== Arabidopsis thaliana GAUT7 (Probable galacturonosyltransferase 7) [Q9ZVI7] ==

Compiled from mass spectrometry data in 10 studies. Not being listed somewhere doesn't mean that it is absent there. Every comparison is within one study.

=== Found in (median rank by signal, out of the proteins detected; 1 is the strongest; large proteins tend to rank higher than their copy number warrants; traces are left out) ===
mature pollen | no. 1600 of 3700 (1 study)
cultured cells | no. 2300 of 5100 (2 studies, 1600 to 3100)
seedling | no. 3000 of 5000 (2 studies, 2600 to 3500)
whole plant | no. 5000 of 8500 (2 studies, 4100 to 6000)
seed | no. 5200 of 7800 (1 study)

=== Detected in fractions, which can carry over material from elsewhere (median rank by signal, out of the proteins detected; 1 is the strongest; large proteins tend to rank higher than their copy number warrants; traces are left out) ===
root, plasma membrane | no. 1400 of 4800 (1 study)

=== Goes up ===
nitrogen starvation vs control with nitrogen, in Arabidopsis thaliana Col-0 plants: 2.1-fold (n=4)

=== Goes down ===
imbibed (48 h) vs after-ripened seeds, monosomal fraction, in seeds of Arabidopsis thaliana accession Cvi-0: 5.6-fold (n=3)
Cvi-0 vs Col-0, imbibed seeds, monosomal fraction, in seeds of Arabidopsis thaliana accession Cvi-0 vs seeds of Arabidopsis thaliana accession Col-0: 2.6-fold (n=3)